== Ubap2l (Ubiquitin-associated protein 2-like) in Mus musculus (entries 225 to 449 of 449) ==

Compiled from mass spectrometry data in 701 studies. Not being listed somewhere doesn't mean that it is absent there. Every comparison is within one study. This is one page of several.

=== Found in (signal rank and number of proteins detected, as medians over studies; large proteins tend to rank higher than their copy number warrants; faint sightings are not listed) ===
- cerebellum — #1900 of 5500 (9 studies, middle half 1300 to 2300)
- glomerular endothelial cells — #1600 of 4000 (1 study)
- flexor digitorum brevis muscle — #1100 of 1700 (1 study)
- kidney cortex — #1100 of 1800 (1 study)
- bone marrow — #2100 of 6200 (3 studies, 1500 to 2600)
- heart — #1600 of 3700 (29 studies, middle half 970 to 1800)
- IMG microglial cells — #2300 of 7700 (2 studies, 1600 to 3000)
- cortex — #1700 of 4200 (3 studies, 1600 to 2500)
- circle of Willis — #1700 of 4000 (1 study)
- embryo — #2000 of 5400 (2 studies, 690 to 3200)
- visceral adipose tissue — #2100 of 6300 (2 studies, 1500 to 2700)
- liver — #1900 of 5000 (74 studies, middle half 1400 to 2300)
- gonadal white adipocytes — #2400 of 7600 (1 study)
- hippocampus — #1800 of 4300 (36 studies, middle half 1400 to 2400)
- distal colon — #2100 of 6000 (1 study)
- hippocampal slice culture — #1100 of 1700 (1 study)
- pancreas — #2300 of 7000 (3 studies, 1200 to 2700)
- colon absorptive progenitor cells — #1100 of 1600 (1 study)
- astrocytes — #2300 of 6800 (2 studies, 2100 to 2500)
- full-grown oocytes — #1700 of 3800 (2 studies, 1300 to 2200)
- activated CD4+ T cells — #1900 of 4600 (2 studies)
- spleen T cells — #1600 of 3300 (1 study)
- kidney tubules — #2200 of 6100 (2 studies, 1700 to 2800)
- neural retina — #2200 of 6200 (2 studies, 1600 to 2900)
- jejunum — #2400 of 6700 (2 studies, 1600 to 3100)
- kidney glomerulus — #2700 of 8800 (1 study)
- aorta — #1800 of 4000 (4 studies, 910 to 2700)
- kidney — #2300 of 6200 (14 studies, middle half 1400 to 3300)
- bone marrow neutrophils — #1900 of 4000 (3 studies, 1700 to 2500)
- proximal colon — #2300 of 5900 (1 study)
- calvaria — #2000 of 4600 (1 study)
- alveolar macrophages — #1900 of 4000 (1 study)
- blood myeloid cells — #2300 of 6000 (1 study)
- left ventricle — #2100 of 4900 (4 studies, 1300 to 2600)
- ventral tegmental area — #1700 of 3200 (1 study)
- marginal zone B cells — #2100 of 4900 (1 study)
- splenic marginal zone B cells — #2100 of 4900 (1 study)
- naive CD4+ T cells — #1900 of 3800 (3 studies, 1300 to 2800)
- spinal cord macrophages — #2800 of 8400 (1 study)
- corpus callosum — #2200 of 5100 (2 studies, 2100 to 2300)
- brain endothelial cells — #2000 of 4300 (5 studies, 1500 to 2900)
- cortical cultures — #1600 of 2700 (2 studies, 470 to 2700)
- lung neutrophils — #2000 of 4000 (2 studies, 1100 to 2800)
- olfactory bulb — #1900 of 3600 (3 studies, 1400 to 1900)
- muscle-tendon junction — #1800 of 3400 (1 study)
- extensor digitorum longus muscle — #1800 of 3400 (2 studies, 890 to 2800)
- heart infarct border zone — #1700 of 2900 (1 study)
- brown adipose tissue — #2200 of 4700 (7 studies, 1300 to 4100)
- brainstem — #2300 of 5000 (2 studies, 1500 to 3100)
- morula — #2100 of 4300 (2 studies, 1500 to 2700)
- right ventricle — #2300 of 4900 (3 studies, 1500 to 2800)
- ileum — #2600 of 6100 (1 study)
- subcutaneous adipose tissue — #2600 of 6200 (2 studies)
- mixed forebrain culture — #1900 of 3300 (1 study)
- cardiomyocytes — #2500 of 5800 (2 studies, 1300 to 3800)
- lymph node fibroblastic reticular cells — #1800 of 2800 (1 study)
- MIN6 cells — #2600 of 5600 (2 studies, 1200 to 3900)
- tibialis anterior muscle — #1900 of 3000 (1 study)
- rectus femoris muscle — #1800 of 2700 (1 study)
- gastrocnemius muscle — #2200 of 4100 (3 studies, 1700 to 2400)
- intestinal crypts — #2100 of 3800 (2 studies, 2000 to 2300)
- Y1 cells — #2100 of 3400 (1 study)
- spinal cord — #2100 of 3400 (4 studies, 1600 to 2600)
- thoracic aorta — #3200 of 7900 (1 study)
- colon (Mus musculus with Citrobacter rodentium) — #2500 of 4700 (1 study)
- splenic red pulp macrophages — #3200 of 6400 (1 study)
- hypothalamus — #3200 of 6300 (5 studies, 1500 to 4300)
- blood basophils — #2500 of 3700 (1 study)
- mesangial cells — #2400 of 3500 (1 study)
- cortical cultures (Mus musculus with Human alphaherpesvirus 1) — #2700 of 4100 (1 study)

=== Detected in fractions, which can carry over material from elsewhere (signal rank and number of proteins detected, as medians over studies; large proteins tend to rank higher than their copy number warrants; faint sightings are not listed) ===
- RAW264.7 cells, phagosomes — #21 of 2800 (1 study)
- bone marrow-derived macrophages, phagosomes — #140 of 2100 (1 study)
- iKras PDAC cells, RNA-bound proteins (OOPS interface) — #170 of 2200 (1 study)
- J774 macrophages, light membranes — #220 of 3100 (1 study)
- embryonic fibroblasts, chromatin gradient fraction 4 — #260 of 1900 (1 study)
- MH-S cells, extracellular vesicles — #560 of 4300 (1 study)
- bone marrow-derived dendritic cells, phagosomes — #450 of 2300 (1 study)
- testis, 80S ribosomes — #350 of 1400 (1 study)
- embryonic stem cells, nucleus — #700 of 5400 (2 studies, 650 to 750)
- cortical neurons, membranes — #420 of 1900 (1 study)
- iKras PDAC cells, OOPS organic phase — #560 of 2600 (1 study)
- bone marrow, cytoplasm — #970 of 7300 (1 study)
- heart left ventricle, soluble fraction — #870 of 5500 (1 study)
- embryonic fibroblasts, membranes — #740 of 3700 (1 study)
- C2C12 cells, cytoplasm — #1000 of 6900 (1 study)
- pachytene/diplotene/diakinesis spermatocytes, chromatin — #560 of 2000 (1 study)
- stem cells, chromatin — #820 of 4300 (1 study)
- embryonic stem cells, cytosol — #800 of 3300 (1 study)
- brain, pericentric heterochromatin — #760 of 2800 (1 study)
- brain, nucleus — #800 of 3100 (1 study)
- astrocytes, culture medium — #860 of 3400 (1 study)
- mesothelial cells, cytosol — #1000 of 4200 (1 study)
- cortical neuron soma, soma — #1200 of 5800 (1 study)
- small intestinal epithelial cells, cytosol — #1100 of 4900 (1 study)
- cerebral cortex, cytosol — #1400 of 8200 (1 study)
- kidney, nuclear extract — #1400 of 7200 (1 study)
- primary myoblasts, cytoplasm — #1000 of 3800 (1 study)
- embryonic stem cells, mitotic chromosomes — #920 of 3100 (1 study)
- small intestinal epithelial cells, membranes — #1400 of 6400 (1 study)
- liver, nuclear extract — #1500 of 6500 (1 study)
- hippocampus, cytosol — #1700 of 7800 (1 study)
- inferior colliculus, synaptosome-enriched P2 fraction — #1400 of 4700 (1 study)
- lung, nuclear extract — #1800 of 7400 (1 study)
- mesothelial cells, membranes — #1600 of 6000 (1 study)
- liver, cytoplasm — #1800 of 6600 (1 study)
- striatum, synaptosomes — #2000 of 7800 (1 study)
- bone marrow, membranes — #2400 of 8500 (1 study)

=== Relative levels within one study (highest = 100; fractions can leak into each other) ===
- glomerular endothelial cells 100, mesangial cells 38, podocytes 32
- thymus 100, spleen 60, lung 11
- blastocyst 100, morula 58, MII oocytes 55, late 1-cell embryo 42, down to late 2-cell embryo 24
- BV-2 cells 100, microglia 54, cultured microglia 48
- kidney 100, skeletal muscle 95, heart 87, brain 78, down to spleen 33
- sciatic nerve 100, paw skin 46, dorsal root ganglion 30, dorsal spinal cord 8
- fractions of neural stem cells: whole 100, cytosol 98, nucleus 40

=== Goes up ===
- primary B cells from mouse lymph nodes, activated in culture | LPS + IL-4 stimulation vs naive | 2.2× (n=3)
- primary B cells from mouse lymph nodes | activated vs naive | 2.7× (n=3)
- CD19+ B cells sorted from lymph nodes of adult C57BL/6 mice | LPS and IL-4 (24 h) vs naive | 2.4× (n=3)
- B cells purified from lymph nodes of adult C57BL/6 mice | anti-CD40 (40 h) vs naive | 1.7× (n=3)
- B cells purified from lymph nodes of adult C57BL/6 mice | anti-CD40 + IL-4 (40 h) vs naive | 1.9× (n=3)
- B cells purified from lymph nodes of adult C57BL/6 mice | anti-IgM (40 h) vs naive | 2.7× (n=3)
- B cells purified from lymph nodes of adult C57BL/6 mice | anti-IgM + anti-CD40 (40 h) vs naive | 2.6× (n=3); this study has 2 more such comparisons
- blastocysts from C57BL/6J female x PWK/PhJ male mice, cultured in vitro from 8-cell embryos vs full-grown oocytes of C57BL/6J female mice | blastocyst vs full-grown oocyte | 2.4× (n=2)
- brown adipose tissue of mice | Emc3 knockout vs floxed control | 1.6× (n=3)
- CD8+ T cells from wild-type mice | CD3/CD28 stimulation for 48 h vs not stimulated, Foxk1 knockout | 2.2× (n=4)
- cochleae of male BALB/c mice vs cochleae of adult male BALB/c mice | neonatal vs normal-hearing adult | 5.3× (n=3)
- epididymal visceral white adipose tissue of mice | 8 weeks high-fat diet vs 8 weeks regular chow | 2.6× (n=5)
- epididymal visceral white adipose tissue of mice | 4 weeks high-fat diet then 4 weeks chow vs 8 weeks regular chow | 1.7× (n=5)
- intestinal epithelial cells isolated from the colon of mice | wild-type Citrobacter rodentium infection vs uninfected | 1.6× (n=2)
- liver of LAP-tTA/tetO-MYC mice | MYC-driven hepatocellular carcinoma (MYC on) vs normal liver (MYC off) | 3.7× (n=9)
- livers of adult female mice after 24 h fasting | hepatocyte Tsc1 knockout with RagA GTP vs wild type | 1.4× (n=4)
- oocyte-like cells (mini-oocytes) induced in culture from mouse embryonic stem cells vs fully grown oocytes collected from ovaries of mice | 4F mini-oocytes (day 21) vs in vivo fully grown oocytes | 3.2× (n=3)
- oocyte-like cells (mini-oocytes) induced in culture from mouse embryonic stem cells vs fully grown oocytes collected from ovaries of mice | 8F mini-oocytes (day 21) vs in vivo fully grown oocytes | 2.4× (n=3)
- naive CD4+ T cells purified from spleens of mice | 24 h activation with anti-CD3/CD28 vs resting, young mice | 2.2× (n=3)
- primary myoblasts isolated from mouse gastrocnemius muscle and expanded in culture | ERK inhibitor (24 h) vs DMSO | 1.6× (n=3)
- sorted blood reticulocytes of mice | Maea conditional knockout vs wild type | 1.3× (n=3)
- sorted blood reticulocytes of mice | Ube2h conditional knockout vs wild type | 1.7× (n=3)
- sorted blood reticulocytes of mice | Ypel5 conditional knockout vs wild type | 1.4× (n=3)
- sorted blood reticulocytes of mice | Ube2h conditional knockout (Vav1-Cre) vs wild type | 2× (n=3)
- sorted blood reticulocytes of mice | Maea conditional knockout (Vav1-Cre) vs wild type | 2.1× (n=2)
- right ventricle of adult mice | chronic hypoxia vs standard chow diet (normoxia) | 1.6× (n=4)
- flow-sorted splenic CD4+ T cells from Plasmodium chabaudi-infected mice at day 6 of infection | activated (CD11a-positive) vs control (CD11a-negative) CD4+ T cells, in wild-type mice | 1.8× (n=3)
- flow-sorted splenic CD4+ T cells from Plasmodium chabaudi-infected mice at day 6 of infection | activated (CD11a-positive) vs control (CD11a-negative) CD4+ T cells, in P2rx7 knockout mice | 1.9× (n=3)

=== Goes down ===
- conditioned medium of lethally irradiated mouse 3T3-J2 fibroblast feeder cells | low-quality vs standard-quality feeder layer, medium at 16 h | 2.3× (n=3)
- membrane fraction of bone marrow cells from INR leukemic mice cultured ex vivo | methyl beta-cyclodextrin (6 h) vs vehicle | 1.6× (n=3)
- cerebellum of adult mice | insulin glargine vs vehicle, in Atm knockout | 1.7× (n=3)
- EpCAM+ colonic epithelial cells sorted from distal colon of C57BL/6 mice | wild-type C. rodentium-attached cells (6 dpi) vs uninfected | 1.5× (n=3)
- EpCAM+ colonic epithelial cells sorted from distal colon of C57BL/6 mice | CRM12 C. rodentium-attached cells (6 dpi) vs uninfected | 1.6× (n=3)
- mouse embryonic fibroblasts and early iPSC colonies during reprogramming with Yamanaka factors | CYLD-deficient vs wild-type, day 3 of reprogramming | 1.8× (n=3)
- mouse embryonic fibroblasts and early iPSC colonies during reprogramming with Yamanaka factors | CYLD-deficient vs wild-type, day 4 of reprogramming | 2.1× (n=3)
- mouse embryonic fibroblasts and early iPSC colonies during reprogramming with Yamanaka factors | day 3 vs day 0 of reprogramming, CYLD-deficient | 1.9× (n=3)
- ribosome-associated proteins enriched by RAPIDASH from mouse E14 embryonic stem cells vs ribosome-containing sucrose cushion pellet from mouse E14 embryonic stem cells | RAPIDASH eluate vs sucrose cushion pellet | 2.2× (n=3)
- neutrophils differentiated from mouse Hoxb8 cells for 4 days vs mouse Hoxb8 cell-derived progenitors, before differentiation | day 4 neutrophils vs day 0 progenitors, control cells | 1.7× (n=3)
- mini-gut organoids grown from mouse Lgr5+ intestinal stem cells in Matrigel | differentiated enterocyte-like state (Wnt inhibition with IWP-2) vs crypt-like state (Wnt stimulation with CHIR99021) | 1.5× (n=3)
- mini-gut organoids grown in Matrigel from mouse Lgr5+ intestinal stem cells | differentiated (Wnt inhibition, IWP-2) vs crypt-like (Wnt stimulation, CHIR99021) | 1.5× (n=3)
- kidney of C57BL/6J mice | 4 weeks vs 1 week of age | 1.5× (n=10)
- mouse oocytes and preimplantation embryos | late 2-cell embryo vs late 1-cell embryo | 1.7× (n=3)
- whole lenses of postnatal day 1 C57BL/6J mice vs whole lenses of embryonic day 15.5 C57BL/6J mice | postnatal day 1 vs embryonic day 15.5, wild type | 1.4× (n=3)
- whole lenses of postnatal day 30 C57BL/6J mice vs whole lenses of postnatal day 1 C57BL/6J mice | postnatal day 30 vs postnatal day 1, wild type | 1.4× (n=3)
- oocytes isolated from mouse ovaries | postnatal day 15 vs day 10 | 1.9× (n=6)
- primary hepatocytes isolated from liver of adult male C57BL/6NTac mice and 2D-cultured vs liver of adult male C57BL/6NTac mice | 24 h 2D culture of primary hepatocytes vs whole liver | 2.8× (n=8)
- phagosomes isolated from RAW264.7 mouse macrophages | IFN-γ activation vs resting | 2.4× (n=3)
- back skin of mice | old vs young | 1.6× (n=4)

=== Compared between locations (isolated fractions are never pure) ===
- Mus musculus | brain capillary fraction vs whole brain lysate | 2.6× higher (n=4)
- Mus musculus synaptic membranes | cerebellum vs hippocampus, males | 1.6× lower (n=4)
- Mus musculus | GFP-positive interneurons vs GFP-negative cells, both from sham mice | 1.6× higher (n=6)
- Mus musculus | GFP-positive interneurons vs GFP-negative cells, both sham | 1.5× lower (n=6)
- Mus musculus | distal vs proximal colon epithelium | 1.7× lower (n=4)
- Mus musculus | dorsal spinal cord vs dorsal root ganglia | 3.7× lower (n=6)
- Mus musculus | mesangial cells vs endothelial cells | 2.4× lower (n=5)
- mouse neural stem cells | nucleus vs whole cell input | 2.3× lower (n=4)
- mouse neural stem cells | nucleus vs cytosol | 2.4× lower (n=4)
- Mus musculus | podocytes vs endothelial cells | 3.1× lower (n=5)
- Mus musculus | outer nuclear layer vs photoreceptor segments, in control mice | 2.6× lower (n=6)
- Mus musculus T-cell blasts | TIS vs parental cell lysate | 5.3× lower (n=3)
- Mus musculus T-cell blasts | exosomes vs parental cell lysate | 57× lower (n=3)
- Mus musculus T-cell blasts | TIS vs parental cell lysate | 52× lower (n=3)
- Mus musculus T-cell blasts | exosomes vs parental cell lysate | 8.6× lower (n=3)

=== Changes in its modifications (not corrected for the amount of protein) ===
- S436 phosphorylation (Q80X50): 3T3-L1 adipocytes differentiated in culture from fibroblasts | insulin stimulation vs no insulin, both untreated | 4.6× higher (n=4)
- S436 phosphorylation (Q80X50): mouse 3T3-L1 adipocytes differentiated in culture | insulin (100 nM, 10 min) vs no insulin, in control cells | 9.1× higher (n=6)
- S436 phosphorylation (Q80X50): mouse 3T3-L1 adipocytes differentiated in culture | insulin (100 nM, 10 min) vs no insulin, in dexamethasone-treated cells | 17× higher (n=4)
- S436 phosphorylation (Q80X50): mouse 3T3-L1 adipocytes differentiated in culture | insulin (100 nM, 10 min) vs no insulin, in TNF-treated cells | 3× higher (n=4)
- S436 phosphorylation (Q80X50): mouse 3T3-L1 adipocytes differentiated in culture | insulin (100 nM, 10 min) vs no insulin, in MPQ-treated cells | 7.7× higher (n=4); this study has 4 more such comparisons
- S436 phosphorylation (Q80X50): mouse Ba/F3 pro-B cells expressing JAK2 | ruxolitinib and EPO vs EPO alone, wild-type JAK2 | 2× lower (n=4)
- S436 phosphorylation (Q80X50): mouse Ba/F3 cells expressing FLT3-ITD with the insertion in the juxtamembrane domain | quizartinib (24 h) vs untreated | 2.1× lower (n=4)
- S436 phosphorylation (Q80X50): ULK1/ULK2 double knockout mouse embryonic fibroblasts | HBSS starvation (1 h) vs fed DMEM, in ULK1-re-expressing cells | 2.5× lower (n=5)
- S436 phosphorylation (Q80X50): cultured hippocampal neurons from mouse embryos (DIV21) | high KCl (56 mM, 5 min) vs low KCl (5.6 mM, 5 min) | 2.1× lower (n=4)
- S436 phosphorylation (Q80X50): quiescent primary lung fibroblasts from mice, grown to confluence in culture | 32 °C vs 37 °C, both in 350 mOsm/l medium | 1.6× lower (n=2)
- S436 phosphorylation (Q80X50): mouse NIH3T3 cell clones stably expressing human Erk1 | BVD-523 vs no inhibitor, Erk1 R84S, day 3 | 5.6× lower (n=3)
- S436 phosphorylation (Q80X50): mouse NMuMG mammary epithelial cells stably expressing the indicated construct | Fgfr2 lacking exon 18 vs full-length Fgfr2 | 2.1× higher (n=4)
- S474 phosphorylation (Q80X50): mouse 3T3-L1 adipocytes differentiated in culture | chronic insulin vs untreated, both insulin-stimulated | 1.7× higher (n=4)
- S474 phosphorylation (Q80X50): mouse Ba/F3 pro-B cells expressing JAK2 | JAK2 V617F vs wild-type JAK2, both untreated | quantified only in V617F untreated (n=4)
- S474 phosphorylation (Q80X50): mouse Ba/F3 pro-B cells expressing JAK2 V617F | Ybx1 shRNA knockdown vs non-targeting shRNA | quantified only in Ybx1 knockdown (n=4)
- S487 phosphorylation (Q80X50): mouse Ba/F3 pro-B cells expressing JAK2 | JAK2 V617F vs wild-type JAK2, both untreated | 2× higher (n=4)
- S487 phosphorylation (Q80X50): quiescent primary lung fibroblasts from mice, grown to confluence in culture | 450 mOsm/l medium vs 350 mOsm/l control, both at 37 °C | 1.3× lower (n=2)
- S490 phosphorylation (Q80X50): mouse NIH3T3 cell clones stably expressing human Erk1 | BVD-523 vs no inhibitor, Erk1 R84S, day 3 | 3× higher (n=3)
- S491 phosphorylation (Q80X50): mouse 3T3-L1 adipocytes differentiated in culture | chronic insulin vs untreated, both insulin-stimulated | 3.3× higher (n=4)
- S491 phosphorylation (Q80X50): mouse Ba/F3 cells expressing FLT3-ITD with the insertion in the juxtamembrane domain | quizartinib (24 h) vs untreated | 1.8× lower (n=4)
- S497 phosphorylation (Q80X50): mouse Ba/F3 pro-B cells expressing JAK2 V617F | Ybx1 shRNA knockdown vs non-targeting shRNA | 2.1× higher (n=4)
- S497 phosphorylation (Q80X50): liver of mice | long-acting glucagon analogue vs vehicle, chow diet | 1.5× lower (n=4)
- S497 phosphorylation (Q80X50): mouse NIH3T3 cell clones stably expressing human Erk1 | day 3 vs day 1 after plating, wild-type Erk1 | 1.9× lower (n=3)
- S513 phosphorylation (Q80X50): mouse 3T3-L1 adipocytes differentiated in culture | dexamethasone vs untreated, both unstimulated | 2.5× higher (n=4)
- S513 phosphorylation (Q80X50): mouse Ba/F3 pro-B cells expressing JAK2 | JAK2 V617F vs wild-type JAK2, both untreated | quantified only in V617F untreated (n=4)
- S513 phosphorylation (Q80X50): mouse Ba/F3 pro-B cells expressing JAK2 | EPO vs untreated, wild-type JAK2 | quantified only in WT EPO (n=4)
- S513 phosphorylation (Q80X50): Erk1-knockout, Erk2-null mouse embryonic stem cells expressing analogue-sensitive Erk2 Q103A and inducible cRAF-ErT2 | 4OHT induction of cRAF-ErT2 (2 h) vs non-induced, both with DMSO | 2.5× higher (n=3)
- S513 phosphorylation (Q80X50): cultured hippocampal neurons from mouse embryos (DIV21) | high KCl (56 mM, 5 min) vs low KCl (5.6 mM, 5 min) | 1.5× higher (n=4)
- S513 phosphorylation (Q80X50): isolated pancreatic islets of mice | norepinephrine (30 min) vs untreated | 1.7× lower (n=3)
- S625 phosphorylation (Q80X50): 3T3-L1 adipocytes differentiated in culture from fibroblasts | insulin stimulation vs no insulin, both untreated | 1.7× lower (n=4)
- S625 phosphorylation (Q80X50): mouse 3T3-L1 adipocytes differentiated in culture | LY2090314 (100 nM, 20 min) vs DMSO | 4.6× lower (n=4)
- S625 phosphorylation (Q80X50): mouse 3T3-L1 adipocytes differentiated in culture | insulin (100 nM, 10 min) vs no insulin, in control cells | 1.7× lower (n=6)
- S625 phosphorylation (Q80X50): mouse 3T3-L1 adipocytes differentiated in culture | chronic insulin vs untreated, both insulin-stimulated | 1.6× higher (n=4)
- S625 phosphorylation (Q80X50): mouse Ba/F3 cells expressing FLT3-ITD with the insertion in the juxtamembrane domain | quizartinib (24 h) vs untreated | 2.6× lower (n=4)
- S628 phosphorylation (Q80X50): hippocampus of adult male C57BL/6N mice | pilocarpine-induced status epilepticus vs mock treatment, both 4 h after, diazepam given to both | 1.7× lower (n=4)
- S629 phosphorylation (Q80X50): mouse 3T3-L1 adipocytes differentiated in culture | LY2090314 (100 nM, 20 min) vs DMSO | 1.5× lower (n=4)
- S629 phosphorylation (Q80X50): mouse Ba/F3 cells expressing FLT3-ITD with the insertion in the juxtamembrane domain | quizartinib (24 h) vs untreated | 5.1× lower (n=4)
- S629 phosphorylation (Q80X50): hippocampus of adult male C57BL/6N mice | pilocarpine-induced status epilepticus vs mock treatment, both 4 h after, diazepam given to both | 1.4× lower (n=4)
- S629 phosphorylation (Q80X50): quiescent primary lung fibroblasts from mice, grown to confluence in culture | 32 °C vs 37 °C, both in 350 mOsm/l medium | 1.3× higher (n=2)
- S879 phosphorylation (Q80X50): Erk1-knockout, Erk2-null mouse embryonic stem cells expressing analogue-sensitive Erk2 Q103A and inducible cRAF-ErT2 | 4OHT induction of cRAF-ErT2 (2 h) vs non-induced, both with DMSO | 2.4× higher (n=3)
- S879 phosphorylation (Q80X50): Erk1-knockout, Erk2-null mouse embryonic stem cells expressing analogue-sensitive Erk2 Q103A and inducible cRAF-ErT2 | 1-NM-PP1 vs DMSO pretreatment, both with 4OHT induction | 2.2× lower (n=3)
- T439 phosphorylation (Q80X50): mouse 3T3-L1 adipocytes differentiated in culture | insulin (100 nM, 10 min) vs no insulin, in control cells | 11× higher (n=6)
- T439 phosphorylation (Q80X50): mouse 3T3-L1 adipocytes differentiated in culture | insulin (100 nM, 10 min) vs no insulin, in chronic insulin-treated cells | 5.8× higher (n=4)
- T439 phosphorylation (Q80X50): mouse 3T3-L1 adipocytes differentiated in culture | insulin (100 nM, 10 min) vs no insulin, in dexamethasone-treated cells | 32× higher (n=4)
- T439 phosphorylation (Q80X50): mouse 3T3-L1 adipocytes differentiated in culture | insulin (100 nM, 10 min) vs no insulin, in antimycin A-treated cells | 7.6× higher (n=4); this study has 2 more such comparisons
- T652 phosphorylation (Q80X50): cultured hippocampal neurons from mouse embryos (DIV21) | high KCl (56 mM, 5 min) vs low KCl (5.6 mM, 5 min) | 1.8× higher (n=4)
- T883 phosphorylation (Q80X50): mouse 3T3-L1 adipocytes differentiated in culture | dexamethasone vs untreated, both unstimulated | 4.7× higher (n=4)
- T883 phosphorylation (Q80X50): mouse 3T3-L1 adipocytes differentiated in culture | antimycin A vs untreated, both unstimulated | 12× higher (n=4)